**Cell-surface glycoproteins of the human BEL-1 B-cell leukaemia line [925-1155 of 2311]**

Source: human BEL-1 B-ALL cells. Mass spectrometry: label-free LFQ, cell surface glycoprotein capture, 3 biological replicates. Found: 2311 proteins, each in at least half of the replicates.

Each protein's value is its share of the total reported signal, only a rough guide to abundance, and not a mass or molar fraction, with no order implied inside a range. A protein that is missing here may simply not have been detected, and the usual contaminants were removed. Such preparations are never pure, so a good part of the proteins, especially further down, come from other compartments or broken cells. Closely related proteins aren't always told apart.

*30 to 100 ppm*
gene	protein id	name
AARS1	P49588	Alanine--tRNA ligase, cytoplasmic
ABCC5	O15440	ATP-binding cassette sub-family C member 5
ABCF1	Q8NE71	ATP-binding cassette sub-family F member 1
ACLY	P53396	ATP-citrate synthase
ACO2	Q99798	Aconitate hydratase, mitochondrial
ACSL4	O60488	Long-chain-fatty-acid--CoA ligase 4
ACTR1A	P61163	Alpha-centractin
ADCY6	O43306	Adenylate cyclase type 6
AGPS	O00116	Alkyldihydroxyacetonephosphate synthase, peroxisomal
AK2	P54819	Adenylate kinase 2, mitochondrial
AKAP8L	Q9ULX6	A-kinase anchor protein 8-like
ALDH1B1	P30837	Aldehyde dehydrogenase X, mitochondrial
ANKH	Q9HCJ1	Mineralization regulator ANKH
AP2B1	P63010	AP-2 complex subunit beta
AP3M1	Q9Y2T2	AP-3 complex subunit mu-1
APBB1IP	Q7Z5R6	Amyloid beta A4 precursor protein-binding family B member 1-interacting protein
APMAP	Q9HDC9	Adipocyte plasma membrane-associated protein
APOOL	Q6UXV4	MICOS complex subunit MIC27
ARCN1	P48444	Coatomer subunit delta
ARHGDIB	P52566	Rho GDP-dissociation inhibitor 2
ARID2	Q68CP9	AT-rich interactive domain-containing protein 2
ARL8B	Q9NVJ2	ADP-ribosylation factor-like protein 8B
ATAD3B	Q5T9A4	ATPase family AAA domain-containing protein 3B
ATP11A	P98196	Phospholipid-transporting ATPase IH
ATP2B1	P20020	Plasma membrane calcium-transporting ATPase 1
ATP6AP1	Q15904	V-type proton ATPase subunit S1
ATP6V1H	Q9UI12	V-type proton ATPase subunit H
ATP7A	Q04656	Copper-transporting ATPase 1
AURKB	Q96GD4	Aurora kinase B
BCLAF1	Q9NYF8	Bcl-2-associated transcription factor 1
BCR	P11274	Breakpoint cluster region protein
BTN3A1	O00481	Butyrophilin subfamily 3 member A1
CAPZB	P47756	F-actin-capping protein subunit beta
CAT	P04040	Catalase
CBFB	Q13951	Core-binding factor subunit beta
CD300A	Q9UGN4	CMRF35-like molecule 8
CD59	P13987	CD59 glycoprotein
CDC42	P60953	Cell division control protein 42 homolog
CDC5L	Q99459	Cell division cycle 5-like protein
CHCHD3	Q9NX63	MICOS complex subunit MIC19
COLGALT1	Q8NBJ5	Procollagen galactosyltransferase 1
CPNE1	Q99829	Copine-1
CPSF7	Q8N684	Cleavage and polyadenylation specificity factor subunit 7
CSK	P41240	Tyrosine-protein kinase CSK
CYBC1	Q9BQA9	Cytochrome b-245 chaperone 1
DAP3	P51398	Small ribosomal subunit protein mS29
DDX1	Q92499	ATP-dependent RNA helicase DDX1
DDX19B	Q9UMR2	ATP-dependent RNA helicase DDX19B
DDX20	Q9UHI6	Probable ATP-dependent RNA helicase DDX20
DDX41	Q9UJV9	Probable ATP-dependent RNA helicase DDX41
DDX50	Q9BQ39	ATP-dependent RNA helicase DDX50
DDX51	Q8N8A6	ATP-dependent RNA helicase DDX51
DDX52	Q9Y2R4	Probable ATP-dependent RNA helicase DDX52
DECR1	Q16698	2,4-dienoyl-CoA reductase [(3E)-enoyl-CoA-producing], mitochondrial
DERL1	Q9BUN8	Derlin-1
DIAPH1	O60610	Protein diaphanous homolog 1
DIS3	Q9Y2L1	Exosome complex exonuclease RRP44
DNAJC11	Q9NVH1	DnaJ homolog subfamily C member 11
DPYSL2	Q16555	Dihydropyrimidinase-related protein 2
EARS2	Q5JPH6	Nondiscriminating glutamyl-tRNA synthetase EARS2, mitochondrial
EIF2AK2	P19525	Interferon-induced, double-stranded RNA-activated protein kinase
EIF2B4	Q9UI10	Translation initiation factor eIF2B subunit delta
EIF2S3/EIF2S3B	P41091	Eukaryotic translation initiation factor 2 subunit 3
EIF4A3	P38919	Eukaryotic initiation factor 4A-III
EIF4G2	P78344	Eukaryotic translation initiation factor 4 gamma 2
ELOC	Q15369	Elongin-C
ENG	P17813	Endoglin
EPB41	P11171	Protein 4.1
ERGIC2	Q96RQ1	Endoplasmic reticulum-Golgi intermediate compartment protein 2
ERLIN1	O75477	Erlin-1
FEN1	P39748	Flap endonuclease 1
FPGS	Q05932	Folylpolyglutamate synthase, mitochondrial
G3BP1	Q13283	Ras GTPase-activating protein-binding protein 1
GALNT1	Q10472	Polypeptide N-acetylgalactosaminyltransferase 1
GAR1	Q9NY12	H/ACA ribonucleoprotein complex subunit 1
GCDH	Q92947	Glutaryl-CoA dehydrogenase, mitochondrial
GLG1	Q92896	Golgi apparatus protein 1
GLYR1	Q49A26	Cytokine-like nuclear factor N-PAC
GMPS	P49915	GMP synthase [glutamine-hydrolyzing]
GNAI3	P08754	Guanine nucleotide-binding protein G(i) subunit alpha-3
GOT2	P00505	Aspartate aminotransferase, mitochondrial
GPD2	P43304	Glycerol-3-phosphate dehydrogenase, mitochondrial
GRWD1	Q9BQ67	Glutamate-rich WD repeat-containing protein 1
H2AZ2/H2AZ1	Q71UI9	Histone H2A.V
HDAC2	Q92769	Histone deacetylase 2
HK2	P52789	Hexokinase-2
HLA-E	P13747	HLA class I histocompatibility antigen, alpha chain E
HSPA1B/HSPA1A	P0DMV9	Heat shock 70 kDa protein 1B
ICOS	Q9Y6W8	Inducible T-cell costimulator
IDH3A	P50213	Isocitrate dehydrogenase [NAD] subunit alpha, mitochondrial
IL2RG	P31785	Cytokine receptor common subunit gamma
KCNQ5	Q9NR82	Potassium voltage-gated channel subfamily KQT member 5
KHDRBS1	Q07666	KH domain-containing, RNA-binding, signal transduction-associated protein 1
KIRREL2	Q6UWL6	Kin of IRRE-like protein 2
KTN1	Q86UP2	Kinectin
LAMP2	P13473	Lysosome-associated membrane glycoprotein 2
LARS2	Q15031	Leucine--tRNA ligase, mitochondrial
LAS1L	Q9Y4W2	Ribosomal biogenesis protein LAS1L
LIG3	P49916	DNA ligase 3
LPCAT1	Q8NF37	Lysophosphatidylcholine acyltransferase 1
LRIG1	Q96JA1	Leucine-rich repeats and immunoglobulin-like domains protein 1
LRRC59	Q96AG4	Leucine-rich repeat-containing protein 59
MAIP1	Q8WWC4	m-AAA protease-interacting protein 1, mitochondrial
MAP2K3	P46734	Dual specificity mitogen-activated protein kinase kinase 3
MAP4K4	O95819	Mitogen-activated protein kinase kinase kinase kinase 4
ME2	P23368	NAD-dependent malic enzyme, mitochondrial
MFN2	O95140	Mitofusin-2
MILR1	Q7Z6M3	Allergin-1
MMS19	Q96T76	MMS19 nucleotide excision repair protein homolog
MOGS	Q13724	Mannosyl-oligosaccharide glucosidase
MRPL13	Q9BYD1	Large ribosomal subunit protein uL13m
MRPL37	Q9BZE1	Large ribosomal subunit protein mL37
MRPL38	Q96DV4	Large ribosomal subunit protein mL38
MRPL43	Q8N983	Large ribosomal subunit protein mL43
MRPS22	P82650	Small ribosomal subunit protein mS22
MRPS27	Q92552	Small ribosomal subunit protein mS27
MRPS9	P82933	Small ribosomal subunit protein uS9m
MT-CO3	P00414	Cytochrome c oxidase subunit 3
MTA1	Q13330	Metastasis-associated protein MTA1
NAP1L1	P55209	Nucleosome assembly protein 1-like 1
NDUFA12	Q9UI09	NADH dehydrogenase [ubiquinone] 1 alpha subcomplex subunit 12
NDUFB10	O96000	NADH dehydrogenase [ubiquinone] 1 beta subcomplex subunit 10
NDUFV1	P49821	NADH dehydrogenase [ubiquinone] flavoprotein 1, mitochondrial
NELFB	Q8WX92	Negative elongation factor B
NOP53	Q9NZM5	Ribosome biogenesis protein NOP53
NRAS/HRAS	P01111	GTPase NRas
NUCB1	Q02818	Nucleobindin-1
OSBPL8	Q9BZF1	Oxysterol-binding protein-related protein 8
OSGEP	Q9NPF4	tRNA N6-adenosine threonylcarbamoyltransferase
PAN3	Q58A45	PAN2-PAN3 deadenylation complex subunit PAN3
PDIA4	P13667	Protein disulfide-isomerase A4
PGD	P52209	6-phosphogluconate dehydrogenase, decarboxylating
PI4KA	P42356	Phosphatidylinositol 4-kinase alpha
PIGK	Q92643	GPI-anchor transamidase
PLPP1	O14494	Phospholipid phosphatase 1
PNN	Q9H307	Pinin
PNO1	Q9NRX1	RNA-binding protein PNO1
PPIB	P23284	Peptidyl-prolyl cis-trans isomerase B
PPM1F	P49593	Protein phosphatase 1F
PPP1CC	P36873	Serine/threonine-protein phosphatase PP1-gamma catalytic subunit
PPP2R2A	P63151	Serine/threonine-protein phosphatase 2A 55 kDa regulatory subunit B alpha isoform
PRKCSH	P14314	Glucosidase 2 subunit beta
PRP4K	Q13523	Serine/threonine-protein kinase PRP4 homolog
PSMC6	P62333	26S proteasome regulatory subunit 10B
PSMD1	Q99460	26S proteasome non-ATPase regulatory subunit 1
PSMD11	O00231	26S proteasome non-ATPase regulatory subunit 11
PSMD6	Q15008	26S proteasome non-ATPase regulatory subunit 6
PTCD3	Q96EY7	Small ribosomal subunit protein mS39
PTPN1	P18031	Tyrosine-protein phosphatase non-receptor type 1
PTPN11	Q06124	Tyrosine-protein phosphatase non-receptor type 11
PTPRJ	Q12913	Receptor-type tyrosine-protein phosphatase eta
PUF60	Q9UHX1	Poly(U)-binding-splicing factor PUF60
RAB3GAP2	Q9H2M9	Rab3 GTPase-activating protein non-catalytic subunit
RAB43	Q86YS6	Ras-related protein Rab-43
RANBP1	P43487	Ran-specific GTPase-activating protein
RASGRP2	Q7LDG7	RAS guanyl-releasing protein 2
RFC4	P35249	Replication factor C subunit 4
RPA1	P27694	Replication protein A 70 kDa DNA-binding subunit
RPL36	Q9Y3U8	Large ribosomal subunit protein eL36
RPS10/RPS10P5	P46783	Small ribosomal subunit protein eS10
RPS25	P62851	Small ribosomal subunit protein eS25
RPS28	P62857	Small ribosomal subunit protein eS28
RPS5	P46782	Small ribosomal subunit protein uS7
RPS6KA1	Q15418	Ribosomal protein S6 kinase alpha-1
RTCB	Q9Y3I0	RNA-splicing ligase RtcB homolog
SAMM50	Q9Y512	Sorting and assembly machinery component 50 homolog
SAP18	O00422	Histone deacetylase complex subunit SAP18
SAR1A	Q9NR31	Small COPII coat GTPase SAR1A
SART3	Q15020	Spliceosome associated factor 3, U4/U6 recycling protein
SCP2	P22307	Sterol carrier protein 2
SEL1L	Q9UBV2	Protein sel-1 homolog 1
SF3A1	Q15459	Splicing factor 3A subunit 1
SF3A3	Q12874	Splicing factor 3A subunit 3
SF3B2	Q13435	Splicing factor 3B subunit 2
SLC20A2	Q08357	Sodium-dependent phosphate transporter 2
SLC25A22	Q9H936	Mitochondrial glutamate carrier 1
SLC25A40	Q8TBP6	Mitochondrial glutathione transporter SLC25A40
SLC9A6	Q92581	Sodium/hydrogen exchanger 6
SLFN11	Q7Z7L1	Schlafen family member 11
SMARCB1	Q12824	SWI/SNF-related matrix-associated actin-dependent regulator of chromatin subfamily B member 1
SMARCC2	Q8TAQ2	SWI/SNF complex subunit SMARCC2
SPCS2	Q15005	Signal peptidase complex subunit 2
SPPL2B	Q8TCT7	Signal peptide peptidase-like 2B
SPTLC1	O15269	Serine palmitoyltransferase 1
SRP14	P37108	Signal recognition particle 14 kDa protein
SRPRA	P08240	Signal recognition particle receptor subunit alpha
SRPRB	Q9Y5M8	Signal recognition particle receptor subunit beta
STAT1	P42224	Signal transducer and activator of transcription 1-alpha/beta
STK26	Q9P289	Serine/threonine-protein kinase 26
SUPT5H	O00267	Transcription elongation factor SPT5
TAP2	Q03519	Antigen peptide transporter 2
TARS1	P26639	Threonine--tRNA ligase 1, cytoplasmic
TARS2	Q9BW92	Threonine--tRNA ligase, mitochondrial
TBC1D5	Q92609	TBC1 domain family member 5
TDRD15	B5MCY1	Tudor domain-containing protein 15
TELO2	Q9Y4R8	Telomere length regulation protein TEL2 homolog
TFB2M	Q9H5Q4	Dimethyladenosine transferase 2, mitochondrial
THAP11	Q96EK4	THAP domain-containing protein 11
TIMM44	O43615	Mitochondrial import inner membrane translocase subunit TIM44
TLR9	Q9NR96	Toll-like receptor 9
TMED10	P49755	Transmembrane emp24 domain-containing protein 10
TMED7	Q9Y3B3	Transmembrane emp24 domain-containing protein 7
TMX1	Q9H3N1	Thioredoxin-related transmembrane protein 1
TMX4	Q9H1E5	Thioredoxin-related transmembrane protein 4
TOR1AIP1	Q5JTV8	Torsin-1A-interacting protein 1
TPM4	P67936	Tropomyosin alpha-4 chain
TRABD	Q9H4I3	TraB domain-containing protein
TRNT1	Q96Q11	CCA tRNA nucleotidyltransferase 1, mitochondrial
TSG101	Q99816	Tumor susceptibility gene 101 protein
TSPO	P30536	Translocator protein
TTF2	Q9UNY4	Transcription termination factor 2
TUBA4A	P68366	Tubulin alpha-4A chain
TUBB4A	P04350	Tubulin beta-4A chain
TUBB6	Q9BUF5	Tubulin beta-6 chain
TUBGCP3	Q96CW5	Gamma-tubulin complex component 3
TXN	P10599	Thioredoxin
UBASH3B	Q8TF42	Ubiquitin-associated and SH3 domain-containing protein B
UMPS	P11172	Uridine 5'-monophosphate synthase
UPF2	Q9HAU5	Regulator of nonsense transcripts 2
UQCRFS1/UQCRFS1P1	P47985	Cytochrome b-c1 complex subunit Rieske, mitochondrial
USP10	Q14694	Ubiquitin carboxyl-terminal hydrolase 10
USP7	Q93009	Ubiquitin carboxyl-terminal hydrolase 7
VIRMA	Q69YN4	Protein virilizer homolog
VPS4B	O75351	Vacuolar protein sorting-associated protein 4B
VWA8	A3KMH1	von Willebrand factor A domain-containing protein 8
XPO5	Q9HAV4	Exportin-5
YTHDC1	Q96MU7	YTH domain-containing protein 1
YTHDF2	Q9Y5A9	YTH domain-containing family protein 2
YY1	P25490	Transcriptional repressor protein YY1
ZC3H18	Q86VM9	Zinc finger CCCH domain-containing protein 18
ZW10	O43264	Centromere/kinetochore protein zw10 homolog